== At2g05830 (Methylthioribose-1-phosphate isomerase) in Arabidopsis thaliana ==

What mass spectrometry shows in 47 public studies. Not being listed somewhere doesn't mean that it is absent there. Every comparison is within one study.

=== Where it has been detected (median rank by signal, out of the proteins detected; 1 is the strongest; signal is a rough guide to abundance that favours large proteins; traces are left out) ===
* seed [rank 1400 of 7800 (1 study)]
* cell suspension culture [rank 1100 of 4800 (1 study)]
* rosette [rank 1200 of 3100 (4 studies, 760 to 2200)]
* leaf epidermis [rank 1400 of 3700 (1 study)]
* whole plant [rank 1600 of 4600 (5 studies, 800 to 2200)]
* seedling [rank 1700 of 4300 (17 studies, middle half 1400 to 1900)]
* leaf [rank 1400 of 3100 (8 studies, middle half 1100 to 1500)]
* root [rank 2000 of 5700 (6 studies, 940 to 3200)]
* leaf epidermis (Arabidopsis thaliana with Fusarium graminearum) [rank 1800 of 3600 (1 study)]
* shoot [rank 2000 of 4400 (5 studies, 1600 to 4100)]

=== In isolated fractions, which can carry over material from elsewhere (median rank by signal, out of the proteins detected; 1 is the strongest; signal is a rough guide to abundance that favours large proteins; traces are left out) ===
* cell suspension culture, soluble fraction [rank 510 of 6000 (1 study)]
* seed, monosomes [rank 1700 of 5900 (1 study)]

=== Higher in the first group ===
* seeds of Arabidopsis thaliana accession Col-0; imbibed (48 h) vs after-ripened seeds, monosomal fraction: 3.2× (n=3)
* 3-day-old Arabidopsis thaliana seedlings; heterozygous uS10c deletion vs wild type: 1.5× (n=3)
* 3-day-old Arabidopsis thaliana seedlings; bpg2 mutant with heterozygous uS10c deletion vs wild type: 1.7× (n=3)

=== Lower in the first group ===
* leaves of 28-day-old Arabidopsis thaliana plants; pNHP1 line vs wild type: 1.6× (n=3)

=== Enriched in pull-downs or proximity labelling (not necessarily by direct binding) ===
* anti-GFP pull-downs from leaves of adult Arabidopsis thaliana plants inoculated with Pseudomonas syringae pv. tomato DC3000 (HopZ1a); YFP-RH3 pull-down vs untransformed control, Pst DC3000 (HopZ1a) inoculated: 4× (n=3)
* anti-GFP pull-downs from Arabidopsis thaliana seedlings; GFP-AGO1 pull-down vs Col-0 (no GFP) control pull-down, both after 1 h at 37°C: 4.8× (n=4)